Rattus norvegicus Ggt1, Glutathione hydrolase 1 proenzyme

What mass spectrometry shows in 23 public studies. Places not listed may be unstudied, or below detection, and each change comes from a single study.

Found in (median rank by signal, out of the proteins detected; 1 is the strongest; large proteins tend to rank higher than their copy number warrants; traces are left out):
- urine; #30 of 1900 (1 study)
- kidney; #68 of 4000 (6 studies, 38 to 740)
- kidney tubules; #190 of 5900 (1 study)
- glomerulus; #350 of 6200 (1 study)
- intestinal fluid; #220 of 480 (1 study)
- C6 cells; #810 of 1300 (1 study)
- spinal cord; #2900 of 6200 (3 studies, 1700 to 4100)
- trigeminal ganglion; #2500 of 4800 (1 study)
- heart primordium; #4300 of 7200 (1 study)
- hippocampus; #5100 of 8900 (2 studies, 4800 to 5400)
- neurointermediate lobe of pituitary; #5400 of 7800 (1 study)

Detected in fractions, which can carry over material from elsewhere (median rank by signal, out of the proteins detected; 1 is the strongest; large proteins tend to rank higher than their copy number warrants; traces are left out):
- urine, extracellular vesicles; #31 of 410 (1 study)
- kidney, mitochondria; #200 of 810 (1 study)
- cortical neurons, cell surface; #240 of 830 (1 study)
- juxtamedullary renal cortex, depleted of abundant proteins; #400 of 1500 (1 study)

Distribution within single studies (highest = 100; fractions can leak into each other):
- kidney 100, brain 1
- kidney 100, lung 1
- angiotumoroids 100, microvascular fragment spheroids 40, tumor cell spheroids 18

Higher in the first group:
- angiotumoroids of primary rat breast tumor cells co-cultured with adipose-derived microvascular fragments in low-attachment culture vs spheroids of primary rat breast tumor cells grown in low-attachment culture; angiotumoroid (tumor cells plus microvascular fragments) vs tumor cell spheroid: 5.4× (n=4)
- angiotumoroids of primary rat breast tumor cells co-cultured with adipose-derived microvascular fragments in low-attachment culture vs spheroids of rat adipose-derived microvascular fragments grown in low-attachment culture; angiotumoroid (tumor cells plus microvascular fragments) vs microvascular fragment spheroid: 2.4× (n=4)
- membrane-enriched fraction of rat L6 myoblast cell line differentiated into myotubes; 7-day myotubes vs undifferentiated myoblasts: 1.4× (n=3)

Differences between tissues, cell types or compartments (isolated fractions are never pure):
- Rattus norvegicus; kidney vs lung: 290× higher (n=8, technical repeats)
- Rattus norvegicus; kidney vs liver: quantified only in kidney (n=3)
- Rattus norvegicus; tubules vs glomeruli, after ex vivo perifusion: 3× higher (n=3)
- Rattus norvegicus; lung vs kidney: 480× lower (n=4)